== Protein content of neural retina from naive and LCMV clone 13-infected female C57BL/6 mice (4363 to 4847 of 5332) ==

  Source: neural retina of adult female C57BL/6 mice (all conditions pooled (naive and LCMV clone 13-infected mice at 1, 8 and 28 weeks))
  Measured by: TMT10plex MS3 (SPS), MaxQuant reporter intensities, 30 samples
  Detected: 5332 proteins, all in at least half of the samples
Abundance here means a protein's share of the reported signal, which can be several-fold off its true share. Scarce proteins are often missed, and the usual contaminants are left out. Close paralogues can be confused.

Rank,Symbol,Protein,Amount (ppm)
4363,Suox,"Sulfite oxidase, mitochondrial",4.6
4364,Tex30,Testis-expressed protein 30,4.6
4365,Adgrl1,Adhesion G protein-coupled receptor L1,4.6
4366,Smap2,Stromal membrane-associated protein 2,4.6
4367,Pfdn6,Prefoldin subunit 6,4.6
4368,Tmem94,Transmembrane protein 94,4.6
4369,Mri1,Methylthioribose-1-phosphate isomerase,4.6
4370,Jmjd7,Bifunctional peptidase and (3S)-lysyl hydroxylase Jmjd7,4.6
4371,Sparcl1,SPARC-like protein 1,4.6
4372,Armcx3,Armadillo repeat-containing X-linked protein 3,4.6
4373,Rrs1,Ribosome biogenesis regulatory protein homolog,4.6
4374,Slc5a6,Sodium-dependent multivitamin transporter,4.6
4375,Cog1,Conserved oligomeric Golgi complex subunit 1,4.6
4376,Ift81,Intraflagellar transport protein 81 homolog,4.6
4377,Ca1,Carbonic anhydrase 1,4.6
4378,Pde4dip,Myomegalin,4.6
4379,Nifk,MKI67 FHA domain-interacting nucleolar phosphoprotein,4.6
4380,Fcho2,F-BAR domain only protein 2,4.6
4381,Prmt8,Protein arginine N-methyltransferase 8,4.6
4382,Pomgnt2,"Protein O-linked-mannose beta-1,4-N-acetylglucosaminyltransferase 2",4.5
4383,Gng2,Guanine nucleotide-binding protein G(I)/G(S)/G(O) subunit gamma-2,4.5
4384,Stat2,Signal transducer and activator of transcription 2,4.5
4385,Nfia,Nuclear factor 1 A-type,4.5
4386,Exoc6b,Exocyst complex component 6B,4.5
4387,Mcrip1,Mapk-regulated corepressor-interacting protein 1,4.5
4388,Mrpl1,Large ribosomal subunit protein uL1m,4.5
4389,Cldnd1,Claudin domain-containing protein 1,4.5
4390,Tab1,TGF-beta-activated kinase 1 and MAP3K7-binding protein 1,4.5
4391,mt-Nd2,NADH-ubiquinone oxidoreductase chain 2,4.5
4392,Lrfn2,Leucine-rich repeat and fibronectin type-III domain-containing protein 2,4.5
4393,Trmt1l,tRNA (guanine(27)-N(2))-dimethyltransferase,4.5
4394,Sgpp1,Sphingosine-1-phosphate phosphatase 1,4.5
4395,Nfatc2ip,NFATC2-interacting protein,4.5
4396,Ahsa2,Activator of 90 kDa heat shock protein ATPase homolog 2,4.5
4397,Tatdn1,Deoxyribonuclease TATDN1,4.5
4398,Mical3,[F-actin]-monooxygenase MICAL3,4.5
4399,Dgkb,Diacylglycerol kinase beta,4.5
4400,Mdga1,MAM domain-containing glycosylphosphatidylinositol anchor protein 1,4.5
4401,Lrat,Lecithin retinol acyltransferase,4.5
4402,Ube2g2,Ubiquitin-conjugating enzyme E2 G2,4.5
4403,Mtpap,"Poly(A) RNA polymerase, mitochondrial",4.5
4404,Baiap2,BAR/IMD domain-containing adapter protein 2,4.5
4405,Prkab1,5'-AMP-activated protein kinase subunit beta-1,4.4
4406,Slc29a2,Equilibrative nucleoside transporter 2,4.4
4407,Ccdc186,Coiled-coil domain-containing protein 186,4.4
4408,Ints12,Integrator complex subunit 12,4.4
4409,Npr2,Atrial natriuretic peptide receptor 2,4.4
4410,Kcna5/Kcna6,Potassium voltage-gated channel subfamily A member 5,4.4
4411,Saraf,Store-operated calcium entry-associated regulatory factor,4.4
4412,Cfap418,Cilia- and flagella-associated protein 418,4.4
4413,Rab8b,Ras-related protein Rab-8B,4.4
4414,Dbr1,Lariat debranching enzyme,4.4
4415,Ano6,Anoctamin-6,4.4
4416,Rapgef4,Rap guanine nucleotide exchange factor 4,4.4
4417,Entpd2,Ectonucleoside triphosphate diphosphohydrolase 2,4.4
4418,Gnpat,Dihydroxyacetone phosphate acyltransferase,4.4
4419,Nol4l,Nucleolar protein 4-like,4.4
4420,Rbm12b1,RNA-binding protein 12B-A,4.4
4421,Dnajb14,DnaJ homolog subfamily B member 14,4.3
4422,Stn1,CST complex subunit STN1,4.3
4423,Efr3b,Protein EFR3 homolog B,4.3
4424,Tfap2a/Tfap2b/Tfap2e/…,Transcription factor AP-2-alpha,4.3
4425,Ighg1,Ig gamma-1 chain C region secreted form,4.3
4426,Sp4,Transcription factor Sp4,4.3
4427,Itfg1,T-cell immunomodulatory protein,4.3
4428,Cyth3,Cytohesin-3,4.3
4429,Chga,Chromogranin-A,4.3
4430,B3glct,"Beta-1,3-glucosyltransferase",4.3
4431,Pi4kb,Phosphatidylinositol 4-kinase beta,4.3
4432,Brd7,Bromodomain-containing protein 7,4.3
4433,Rtn4ip1,"NAD(P)H oxidoreductase RTN4IP1, mitochondrial",4.3
4434,Numbl,Numb-like protein,4.3
4435,Chmp3,Charged multivesicular body protein 3,4.3
4436,Rbm34,RNA-binding protein 34,4.3
4437,Brf1,Transcription factor IIIB 90 kDa subunit,4.3
4438,Zcchc17,Zinc finger CCHC domain-containing protein 17,4.3
4439,Ormdl1,ORM1-like protein 1,4.3
4440,Fam76b,Protein FAM76B,4.2
4441,Pdlim4,PDZ and LIM domain protein 4,4.2
4442,Ube2r2,Ubiquitin-conjugating enzyme E2 R2,4.2
4443,Agps,"Alkyldihydroxyacetonephosphate synthase, peroxisomal",4.2
4444,Os9,Protein OS-9,4.2
4445,Cda,Cytidine deaminase,4.2
4446,Commd7,COMM domain-containing protein 7,4.2
4447,Wdr91,WD repeat-containing protein 91,4.2
4448,Rrp7a,Ribosomal RNA-processing protein 7 homolog A,4.2
4449,Gfer,FAD-linked sulfhydryl oxidase ALR,4.2
4450,Ubtd1/Ubtd2,Ubiquitin domain-containing protein 1,4.2
4451,Tbk1,Serine/threonine-protein kinase TBK1,4.2
4452,Tfcp2,Alpha-globin transcription factor CP2,4.2
4453,Alg5,Dolichyl-phosphate beta-glucosyltransferase,4.2
4454,Fam210b,"Protein FAM210B, mitochondrial",4.2
4455,Prpf39,Pre-mRNA-processing factor 39,4.2
4456,Trappc14,Trafficking protein particle complex subunit 14,4.2
4457,Usp34,Ubiquitin carboxyl-terminal hydrolase 34,4.2
4458,Cdk7,Cyclin-dependent kinase 7,4.1
4459,Fmn1,Formin-1,4.1
4460,Spart,Spartin,4.1
4461,Tut7,Terminal uridylyltransferase 7,4.1
4462,Ints10,Integrator complex subunit 10,4.1
4463,Rab31/Rab22a,Ras-related protein Rab-31,4.1
4464,Sin3b,Paired amphipathic helix protein Sin3b,4.1
4465,Rpf2,Ribosome production factor 2 homolog,4.1
4466,Rasgrf1,Ras-specific guanine nucleotide-releasing factor 1,4.1
4467,Bicd2,Protein bicaudal D homolog 2,4.1
4468,Ints14,Integrator complex subunit 14,4.1
4469,Cep120,Centrosomal protein of 120 kDa,4.1
4470,Aaas,Aladin,4.1
4471,Rnaseh2a,Ribonuclease H2 subunit A,4.1
4472,Kdm6a,Lysine-specific demethylase 6A,4.1
4473,Slc25a16,Solute carrier family 25 member 16,4.1
4474,Galnt2,Polypeptide N-acetylgalactosaminyltransferase 2,4.1
4475,Nanp,N-acylneuraminate-9-phosphatase,4.1
4476,Sorcs1,VPS10 domain-containing receptor SorCS1,4.1
4477,Khdrbs2,"KH domain-containing, RNA-binding, signal transduction-associated protein 2",4.1
4478,Abhd4,(Lyso)-N-acylphosphatidylethanolamine lipase,4
4479,Ttyh2,Protein tweety homolog 2,4
4480,Polr1c,DNA-directed RNA polymerases I and III subunit RPAC1,4
4481,Spryd7,SPRY domain-containing protein 7,4
4482,Myo1e,Unconventional myosin-Ie,4
4483,Renbp,N-acylglucosamine 2-epimerase,4
4484,Ttc3,E3 ubiquitin-protein ligase TTC3,4
4485,Actl6b,Actin-like protein 6B,4
4486,Tsc22d1/Tsc22d3/Tsc22d4,TSC22 domain family protein 1,4
4487,Nmt2,Glycylpeptide N-tetradecanoyltransferase 2,4
4488,Nop53,Ribosome biogenesis protein NOP53,4
4489,Q9CWU4,UPF0690 protein C1orf52 homolog,4
4490,Med25,Mediator of RNA polymerase II transcription subunit 25,4
4491,Tanc1,Protein TANC1,4
4492,Tbc1d5,TBC1 domain family member 5,4
4493,Bud13,BUD13 homolog,4
4494,Grik1,"Glutamate receptor ionotropic, kainate 1",3.9
4495,Gjd2,Gap junction delta-2 protein,3.9
4496,Zmym3,Zinc finger MYM-type protein 3,3.9
4497,Ift74,Intraflagellar transport protein 74 homolog,3.9
4498,Jagn1,Protein jagunal homolog 1,3.9
4499,Wdr45,WD repeat domain phosphoinositide-interacting protein 4,3.9
4500,Ears2,"Nondiscriminating glutamyl-tRNA synthetase EARS2, mitochondrial",3.9
4501,Shisa4,Protein shisa-4,3.9
4502,Rhoc,Rho-related GTP-binding protein RhoC,3.9
4503,Plg,Plasminogen,3.8
4504,Tmem19,Transmembrane protein 19,3.8
4505,Tbc1d15,TBC1 domain family member 15,3.8
4506,Ccdc90b,"Coiled-coil domain-containing protein 90B, mitochondrial",3.8
4507,Pam16,Mitochondrial import inner membrane translocase subunit TIM16,3.8
4508,Xpo4,Exportin-4,3.8
4509,Bmal1,Basic helix-loop-helix ARNT-like protein 1,3.8
4510,Fam131b,Protein FAM131B,3.8
4511,Heatr3,HEAT repeat-containing protein 3,3.8
4512,Rbl2,Retinoblastoma-like protein 2,3.8
4513,Gmppa,Mannose-1-phosphate guanylyltransferase regulatory subunit alpha,3.8
4514,Mrps17,Small ribosomal subunit protein uS17m,3.8
4515,Gla,Alpha-galactosidase A,3.8
4516,Pptc7,Protein phosphatase PTC7 homolog,3.8
4517,Galnt1,Polypeptide N-acetylgalactosaminyltransferase 1,3.8
4518,Dars2,"Aspartate--tRNA ligase, mitochondrial",3.7
4519,Cnot9,CCR4-NOT transcription complex subunit 9,3.7
4520,Syt3,Synaptotagmin-3,3.7
4521,Abraxas2,BRISC complex subunit Abraxas 2,3.7
4522,Mrps16,Small ribosomal subunit protein bS16m,3.7
4523,Smg6,Telomerase-binding protein EST1A,3.7
4524,Nectin2,Nectin-2,3.7
4525,Efnb2,Ephrin-B2,3.7
4526,Clasrp,CLK4-associating serine/arginine rich protein,3.7
4527,Tmco3,Transmembrane and coiled-coil domain-containing protein 3,3.7
4528,Pou2f1,"POU domain, class 2, transcription factor 1",3.7
4529,Kcnj10,ATP-sensitive inward rectifier potassium channel 10,3.7
4530,Plpp6,Polyisoprenoid diphosphate/phosphate phosphohydrolase PLPP6,3.7
4531,Cox16,"Cytochrome c oxidase assembly protein COX16 homolog, mitochondrial",3.7
4532,Borcs6,BLOC-1-related complex subunit 6,3.7
4533,Frmd4a,FERM domain-containing protein 4A,3.7
4534,Phyh,"Phytanoyl-CoA dioxygenase, peroxisomal",3.7
4535,Rnf123,E3 ubiquitin-protein ligase RNF123,3.7
4536,Wdr70,WD repeat-containing protein 70,3.7
4537,Mgst1,Microsomal glutathione S-transferase 1,3.7
4538,Dtnbp1,Dysbindin,3.7
4539,Commd10,COMM domain-containing protein 10,3.6
4540,Rora,Nuclear receptor ROR-alpha,3.6
4541,Polr3f,DNA-directed RNA polymerase III subunit RPC6,3.6
4542,Tbrg4,FAST kinase domain-containing protein 4,3.6
4543,Emc10,ER membrane protein complex subunit 10,3.6
4544,Rad50,DNA repair protein RAD50,3.6
4545,Gtf2h1,General transcription factor IIH subunit 1,3.6
4546,Cbx6,Chromobox protein homolog 6,3.6
4547,Sp3,Transcription factor Sp3,3.6
4548,Letmd1,LETM1 domain-containing protein 1,3.6
4549,Hat1,Histone acetyltransferase type B catalytic subunit,3.6
4550,Chat,Choline O-acetyltransferase,3.6
4551,Vtn,Vitronectin,3.6
4552,Prmt3,Protein arginine N-methyltransferase 3,3.6
4553,Anapc4,Anaphase-promoting complex subunit 4,3.6
4554,Isg15,Ubiquitin-like protein ISG15,3.6
4555,Pak5,Serine/threonine-protein kinase PAK 5,3.6
4556,Ptprs,Receptor-type tyrosine-protein phosphatase S,3.6
4557,Timm29,Mitochondrial import inner membrane translocase subunit Tim29,3.6
4558,Tenm4,Teneurin-4,3.6
4559,Sh2b1,SH2B adapter protein 1,3.6
4560,Plcl2,Inactive phospholipase C-like protein 2,3.6
4561,Fam133b,Protein FAM133B,3.6
4562,Map4k4,Mitogen-activated protein kinase kinase kinase kinase 4,3.6
4563,Cnksr2,Connector enhancer of kinase suppressor of ras 2,3.6
4564,Ormdl3,ORM1-like protein 3,3.5
4565,Smad3/Smad9/Smad2,Mothers against decapentaplegic homolog 3,3.5
4566,Fat3,Protocadherin Fat 3,3.5
4567,Rnf170,E3 ubiquitin-protein ligase RNF170,3.5
4568,Rabgap1l,Rab GTPase-activating protein 1-like,3.5
4569,Acox3,Peroxisomal acyl-coenzyme A oxidase 3,3.5
4570,Wdr19,WD repeat-containing protein 19,3.5
4571,Itga1,Integrin alpha-1,3.5
4572,Cxxc1,CXXC-type zinc finger protein 1,3.5
4573,Becn1,Beclin-1,3.5
4574,Insyn2a,Inhibitory synaptic factor 2A,3.5
4575,Atg4b,Cysteine protease ATG4B,3.5
4576,Lss,Lanosterol synthase,3.5
4577,Itih4,"Inter alpha-trypsin inhibitor, heavy chain 4",3.5
4578,Irf3,Interferon regulatory factor 3,3.5
4579,Bfsp1,Filensin,3.5
4580,Pard6b,Partitioning defective 6 homolog beta,3.5
4581,Ppp1r11,E3 ubiquitin-protein ligase PPP1R11,3.5
4582,Bccip,BRCA2 and CDKN1A-interacting protein,3.5
4583,Xiap,E3 ubiquitin-protein ligase XIAP,3.5
4584,Rnf31,E3 ubiquitin-protein ligase RNF31,3.5
4585,Phlpp2,PH domain leucine-rich repeat-containing protein phosphatase 2,3.5
4586,Sntg2,Gamma-2-syntrophin,3.4
4587,Ptk2,Focal adhesion kinase 1,3.4
4588,Tram1,Translocating chain-associated membrane protein 1,3.4
4589,Spin1,Spindlin-1,3.4
4590,Mark1,Serine/threonine-protein kinase MARK1,3.4
4591,Smad2,Mothers against decapentaplegic homolog 2,3.4
4592,Myh3,Myosin-3,3.4
4593,Ppcs,Phosphopantothenate--cysteine ligase,3.4
4594,Tmem126a,Transmembrane protein 126A,3.4
4595,Rmc1,Regulator of MON1-CCZ1 complex,3.4
4596,Gprin3,G protein-regulated inducer of neurite outgrowth 3,3.4
4597,Cyld,Ubiquitin carboxyl-terminal hydrolase CYLD,3.4
4598,Mrps10,Small ribosomal subunit protein uS10m,3.4
4599,Taf5,Transcription initiation factor TFIID subunit 5,3.4
4600,Camkk1,Calcium/calmodulin-dependent protein kinase kinase 1,3.4
4601,Tceal1,Transcription elongation factor A protein-like 1,3.4
4602,Nol3,Nucleolar protein 3,3.4
4603,Stk4/Stk3,Serine/threonine-protein kinase 4,3.4
4604,Mettl9,Protein-L-histidine N-pros-methyltransferase,3.4
4605,Stim2,Stromal interaction molecule 2,3.4
4606,Itm2c,Integral membrane protein 2C,3.4
4607,Unc13c,Protein unc-13 homolog C,3.4
4608,Tom1,Target of Myb1 membrane trafficking protein,3.4
4609,Csrp3,Cysteine and glycine-rich protein 3,3.4
4610,Fgf1,Fibroblast growth factor 1,3.4
4611,Rtn2,Reticulon-2,3.4
4612,Gpr107,Protein GPR107,3.4
4613,Mtmr2,"Phosphatidylinositol-3,5-bisphosphate 3-phosphatase MTMR2",3.4
4614,Ppp1r12b,Protein phosphatase 1 regulatory subunit 12B,3.4
4615,Dnajc2,DnaJ homolog subfamily C member 2,3.4
4616,Ppox,Protoporphyrinogen oxidase,3.3
4617,Inpp5f,Phosphatidylinositide phosphatase SAC2,3.3
4618,Gtf2a1,Transcription initiation factor IIA subunit 1,3.3
4619,Hectd3,E3 ubiquitin-protein ligase HECTD3,3.3
4620,Maea,E3 ubiquitin-protein transferase MAEA,3.3
4621,Cdc26,Anaphase-promoting complex subunit CDC26,3.3
4622,Cert1,Ceramide transfer protein,3.3
4623,Q80WR5,UPF0688 protein C1orf174 homolog,3.3
4624,Ncor2,Nuclear receptor corepressor 2,3.3
4625,Wdr41,WD repeat-containing protein 41,3.3
4626,Itgb2,Integrin beta-2,3.3
4627,Kiaa0319l,Dyslexia-associated protein KIAA0319-like protein,3.3
4628,Ndel1,Nuclear distribution protein nudE-like 1,3.3
4629,Pigu,GPI-anchor transamidase component PIGU,3.3
4630,Myo5b,Unconventional myosin-Vb,3.3
4631,Sh3pxd2b,SH3 and PX domain-containing protein 2B,3.3
4632,Cab39l,Calcium-binding protein 39-like,3.3
4633,Ikbkb,Inhibitor of nuclear factor kappa-B kinase subunit beta,3.3
4634,Rnf121,E3 ubiquitin ligase Rnf121,3.3
4635,Gkap1,G kinase-anchoring protein 1,3.3
4636,Zer1,Protein zer-1 homolog,3.3
4637,Stx16,Syntaxin-16,3.2
4638,Get1,Guided entry of tail-anchored proteins factor 1,3.2
4639,Commd9,COMM domain-containing protein 9,3.2
4640,Efemp1,EGF-containing fibulin-like extracellular matrix protein 1,3.2
4641,Pex11b,Peroxisomal membrane protein 11B,3.2
4642,Ccny,Cyclin-Y,3.2
4643,Slu7,Pre-mRNA-splicing factor SLU7,3.2
4644,Ankrd44,Serine/threonine-protein phosphatase 6 regulatory ankyrin repeat subunit B,3.2
4645,Slc25a24,Mitochondrial adenyl nucleotide antiporter SLC25A24,3.2
4646,Cdc34,Ubiquitin-conjugating enzyme E2 R1,3.2
4647,Casc3,Protein CASC3,3.2
4648,Mmtag2,Multiple myeloma tumor-associated protein 2 homolog,3.2
4649,Ankrd13a,Ankyrin repeat domain-containing protein 13A,3.2
4650,Dhrs3,Short-chain dehydrogenase/reductase 3,3.2
4651,Unc80,Protein unc-80 homolog,3.2
4652,Svil,Supervillin,3.2
4653,Ddx52,Probable ATP-dependent RNA helicase DDX52,3.1
4654,Enpp5,Ectonucleotide pyrophosphatase/phosphodiesterase family member 5,3.1
4655,Nop2,28S rRNA (cytosine-C(5))-methyltransferase,3.1
4656,B3galt6,"Beta-1,3-galactosyltransferase 6",3.1
4657,Scgb2b2,Secretoglobin family 2B member 2,3.1
4658,Tmem263,Transmembrane protein 263,3.1
4659,Morf4l2,Mortality factor 4-like protein 2,3.1
4660,Lipa,Lysosomal acid lipase/cholesteryl ester hydrolase,3.1
4661,Ttc38,Tetratricopeptide repeat protein 38,3.1
4662,Cnga2,Cyclic nucleotide-gated channel alpha-2,3.1
4663,Rb1cc1,RB1-inducible coiled-coil protein 1,3.1
4664,Rsrc1,Serine/Arginine-related protein 53,3.1
4665,Crebbp,Histone lysine acetyltransferase CREBBP,3.1
4666,C4b,Complement C4-B,3.1
4667,Pggt1b,Geranylgeranyl transferase type-1 subunit beta,3.1
4668,Carm1,Histone-arginine methyltransferase CARM1,3.1
4669,Ptprn2,Receptor-type tyrosine-protein phosphatase N2,3.1
4670,Bola2,BolA-like protein 2,3.1
4671,Ptpn21,Tyrosine-protein phosphatase non-receptor type 21,3.1
4672,Vit,Vitrin,3.1
4673,Spred1/Spred2,"Sprouty-related, EVH1 domain-containing protein 1",3.1
4674,Ergic3,Endoplasmic reticulum-Golgi intermediate compartment protein 3,3.1
4675,Crb2,Protein crumbs homolog 2,3.1
4676,Chn2,Beta-chimaerin,3.1
4677,Prpf18,Pre-mRNA-splicing factor 18,3.1
4678,Etnk1,Ethanolamine kinase 1,3.1
4679,Ehd2,EH domain-containing protein 2,3.1
4680,Cacnb4,Voltage-dependent L-type calcium channel subunit beta-4,3.1
4681,Tinagl1,Tubulointerstitial nephritis antigen-like,3.1
4682,Cwc25,Pre-mRNA-splicing factor CWC25 homolog,3.1
4683,Aptx,Aprataxin,3.1
4684,Psmb9,Proteasome subunit beta type-9,3
4685,Pkig,cAMP-dependent protein kinase inhibitor gamma,3
4686,Nos1,Nitric oxide synthase 1,3
4687,Ift172,Intraflagellar transport protein 172 homolog,3
4688,Mavs,Mitochondrial antiviral-signaling protein,3
4689,Psmg3,Proteasome assembly chaperone 3,3
4690,Pelo,Protein pelota homolog,3
4691,IntS13,Integrator complex subunit 13,3
4692,Iqcb1,IQ calmodulin-binding motif-containing protein 1,3
4693,Mrs2,"Magnesium transporter MRS2 homolog, mitochondrial",3
4694,Polr2i,DNA-directed RNA polymerase II subunit RPB9,3
4695,Astn1,Astrotactin-1,3
4696,Thumpd3,tRNA (guanine(6)-N(2))-methyltransferase THUMP3,3
4697,Tor1a,Torsin-1A,3
4698,Edc3,Enhancer of mRNA-decapping protein 3,3
4699,Snx19,Sorting nexin-19,3
4700,Ntrk2,BDNF/NT-3 growth factors receptor,3
4701,Saal1,Protein SAAL1,3
4702,Hirip3,HIRA-interacting protein 3,3
4703,Rbm45,RNA-binding protein 45,3
4704,Ankib1,Ankyrin repeat and IBR domain-containing protein 1,3
4705,Camsap3,Calmodulin-regulated spectrin-associated protein 3,2.9
4706,Acap2,"Arf-GAP with coiled-coil, ANK repeat and PH domain-containing protein 2",2.9
4707,Lrrc8d,Volume-regulated anion channel subunit LRRC8D,2.9
4708,Lyrm4,LYR motif-containing protein 4,2.9
4709,Nsd3,Histone-lysine N-methyltransferase NSD3,2.9
4710,Vasn,Vasorin,2.9
4711,Cpq,Carboxypeptidase Q,2.9
4712,Chchd7,Coiled-coil-helix-coiled-coil-helix domain-containing protein 7,2.9
4713,Zfpl1,Zinc finger protein-like 1,2.9
4714,Hid1,Protein HID1,2.9
4715,Nmi,N-myc-interactor,2.9
4716,Jam2,Junctional adhesion molecule B,2.9
4717,Ano10,Anoctamin-10,2.9
4718,Ccdc117,Coiled-coil domain-containing protein 117,2.9
4719,Pphln1,Periphilin-1,2.9
4720,Rab27a,Ras-related protein Rab-27A,2.9
4721,Nrm,Nurim,2.9
4722,Rbck1,RanBP-type and C3HC4-type zinc finger-containing protein 1,2.8
4723,Tcp11l1,T-complex protein 11-like protein 1,2.8
4724,Itgb5,Integrin beta-5,2.8
4725,Map4k2,Mitogen-activated protein kinase kinase kinase kinase 2,2.8
4726,Phaf1,Phagosome assembly factor 1,2.8
4727,Rwdd4,RWD domain-containing protein 4,2.8
4728,Xpnpep3,Xaa-Pro aminopeptidase 3,2.8
4729,Ankh,Mineralization regulator ANKH,2.8
4730,Zyg11b,Protein zyg-11 homolog B,2.8
4731,Znf516,Zinc finger protein 516,2.8
4732,Slc25a36,Solute carrier family 25 member 36,2.8
4733,Mpp7,MAGUK p55 subfamily member 7,2.8
4734,Dlgap3,Disks large-associated protein 3,2.8
4735,Fsbp,Fibrinogen silencer-binding protein,2.8
4736,Pdcd11,Protein RRP5 homolog,2.8
4737,Leng8,Leukocyte receptor cluster member 8 homolog,2.8
4738,Rilpl1,RILP-like protein 1,2.8
4739,Qrsl1,"Glutamyl-tRNA(Gln) amidotransferase subunit A, mitochondrial",2.8
4740,Ddx27,Probable ATP-dependent RNA helicase DDX27,2.8
4741,Khdc4,KH homology domain-containing protein 4,2.8
4742,Plekhm2,Pleckstrin homology domain-containing family M member 2,2.8
4743,Vps72,Vacuolar protein sorting-associated protein 72 homolog,2.8
4744,Mrpl40,Large ribosomal subunit protein mL40,2.8
4745,Mrpl53,Large ribosomal subunit protein mL53,2.8
4746,Sirt1,NAD-dependent protein deacetylase sirtuin-1,2.8
4747,Q922M7,Ashwin,2.8
4748,Cc2d1a,Coiled-coil and C2 domain-containing protein 1A,2.8
4749,Prkaa2,5'-AMP-activated protein kinase catalytic subunit alpha-2,2.7
4750,Dpcd,Protein DPCD,2.7
4751,Ascc1,Activating signal cointegrator 1 complex subunit 1,2.7
4752,Dagla,Diacylglycerol lipase-alpha,2.7
4753,Cdk12,Cyclin-dependent kinase 12,2.7
4754,Cc2d2a,Coiled-coil and C2 domain-containing protein 2A,2.7
4755,Baz2a,Bromodomain adjacent to zinc finger domain protein 2A,2.7
4756,Elapor2,Endosome/lysosome-associated apoptosis and autophagy regulator family member 2,2.7
4757,Fbxo41,F-box only protein 41,2.7
4758,Ciao1,Probable cytosolic iron-sulfur protein assembly protein CIAO1,2.7
4759,Taf10,Transcription initiation factor TFIID subunit 10,2.7
4760,P03987,Ig gamma-3 chain C region,2.7
4761,Sez6l2,Seizure 6-like protein 2,2.7
4762,Zrsr2-ps1,U2 small nuclear ribonucleoprotein auxiliary factor 35 kDa subunit-related protein 2-like,2.7
4763,Trim36,E3 ubiquitin-protein ligase Trim36,2.7
4764,Mrpl4,Large ribosomal subunit protein uL4m,2.7
4765,Gigyf2,GRB10-interacting GYF protein 2,2.7
4766,Taok2,Serine/threonine-protein kinase TAO2,2.7
4767,Trp53i11,Tumor protein p53-inducible protein 11,2.7
4768,Lamtor3,Ragulator complex protein LAMTOR3,2.7
4769,Sfswap,"Splicing factor, suppressor of white-apricot homolog",2.7
4770,Cacna2d3,Voltage-dependent calcium channel subunit alpha-2/delta-3,2.7
4771,Snx30,Sorting nexin-30,2.7
4772,Necap2,Adaptin ear-binding coat-associated protein 2,2.7
4773,Naa20,N-alpha-acetyltransferase 20,2.7
4774,Aar2,Protein AAR2 homolog,2.7
4775,Cetn3,Centrin-3,2.7
4776,Kdm5c,Lysine-specific demethylase 5C,2.7
4777,Brsk1,Serine/threonine-protein kinase BRSK1,2.6
4778,Pgs1,"CDP-diacylglycerol--glycerol-3-phosphate 3-phosphatidyltransferase, mitochondrial",2.6
4779,Fmnl2,Formin-like protein 2,2.6
4780,Atxn7l3b,Ataxin-7-like protein 3B,2.6
4781,Jak1,Tyrosine-protein kinase JAK1,2.6
4782,Adissp,Adipose-secreted signaling protein,2.6
4783,Flnc,Filamin-C,2.6
4784,Myh7/Myh6,Myosin-7,2.6
4785,Dcxr,L-xylulose reductase,2.6
4786,Pip5k1a,Phosphatidylinositol 4-phosphate 5-kinase type-1 alpha,2.6
4787,Arhgap21,Rho GTPase-activating protein 21,2.6
4788,Agpat4,1-acyl-sn-glycerol-3-phosphate acyltransferase delta,2.6
4789,Wdr35,WD repeat-containing protein 35,2.6
4790,Prkcd,Protein kinase C delta type,2.6
4791,Nrde2,Nuclear exosome regulator NRDE2,2.6
4792,Alkbh3,Alpha-ketoglutarate-dependent dioxygenase alkB homolog 3,2.6
4793,Anapc2,Anaphase-promoting complex subunit 2,2.6
4794,Celf3,CUGBP Elav-like family member 3,2.6
4795,Spcs3,Signal peptidase complex subunit 3,2.6
4796,Scg3,Secretogranin-3,2.6
4797,Phf10,PHD finger protein 10,2.6
4798,Clvs1,Clavesin-1,2.6
4799,Slc22a17,Solute carrier family 22 member 17,2.6
4800,Phrf1,PHD and RING finger domain-containing protein 1,2.6
4801,Nop10,H/ACA ribonucleoprotein complex subunit 3,2.6
4802,Ing1,Inhibitor of growth protein 1,2.6
4803,Ces1d,Carboxylesterase 1D,2.6
4804,Pum3,Pumilio homolog 3,2.5
4805,Mrps18b,Small ribosomal subunit protein mS40,2.5
4806,Znf629,Zinc finger protein 629,2.5
4807,Adck1,AarF domain-containing protein kinase 1,2.5
4808,Flcn,Folliculin,2.5
4809,Bud23,18S rRNA (guanine-N(7))-methyltransferase,2.5
4810,Ociad2,OCIA domain-containing protein 2,2.5
4811,Amfr,E3 ubiquitin-protein ligase AMFR,2.5
4812,Rundc3b,RUN domain-containing protein 3B,2.5
4813,Hikeshi,Protein Hikeshi,2.5
4814,Igf2bp2,Insulin-like growth factor 2 mRNA-binding protein 2,2.5
4815,Ints9,Integrator complex subunit 9,2.5
4816,Dnal1,Dynein axonemal light chain 1,2.5
4817,Ptprk,Receptor-type tyrosine-protein phosphatase kappa,2.5
4818,Ankrd40,Ankyrin repeat domain-containing protein 40,2.5
4819,Med1,Mediator of RNA polymerase II transcription subunit 1,2.5
4820,Ccsap,"Centriole, cilia and spindle-associated protein",2.5
4821,Fxn,"Frataxin, mitochondrial",2.5
4822,Lrit2,"Leucine-rich repeat, immunoglobulin-like domain and transmembrane domain-containing protein 2",2.5
4823,Bcl2l2,Bcl-2-like protein 2,2.5
4824,Pcnx3,Pecanex-like protein 3,2.5
4825,Chd5,Chromodomain-helicase-DNA-binding protein 5,2.5
4826,Hycc1,Hyccin,2.5
4827,Znf219,Zinc finger protein 219,2.5
4828,Mef2a,Myocyte-specific enhancer factor 2A,2.5
4829,Pih1d1,PIH1 domain-containing protein 1,2.5
4830,Lig1,DNA ligase 1,2.5
4831,Ppcdc,Phosphopantothenoylcysteine decarboxylase,2.5
4832,Kcnc1,Voltage-gated potassium channel KCNC1,2.5
4833,Fabp4,"Fatty acid-binding protein, adipocyte",2.5
4834,Daxx,Death domain-associated protein 6,2.5
4835,Plekha1,Pleckstrin homology domain-containing family A member 1,2.5
4836,Snx15,Sorting nexin-15,2.5
4837,Arsa,Arylsulfatase A,2.5
4838,Tmem185b/Tmem185a,Transmembrane protein 185B,2.4
4839,Mrpl50,Large ribosomal subunit protein mL50,2.4
4840,Tlcd3b,Ceramide synthase,2.4
4841,Golph3l,Golgi phosphoprotein 3-like,2.4
4842,Mast1,Microtubule-associated serine/threonine-protein kinase 1,2.4
4843,Agfg2,Arf-GAP domain and FG repeat-containing protein 2,2.4
4844,Pam,Peptidyl-glycine alpha-amidating monooxygenase,2.4
4845,Gpc6,Glypican-6,2.4
4846,Kif21b,Kinesin-like protein KIF21B,2.4
4847,Pkia,cAMP-dependent protein kinase inhibitor alpha,2.4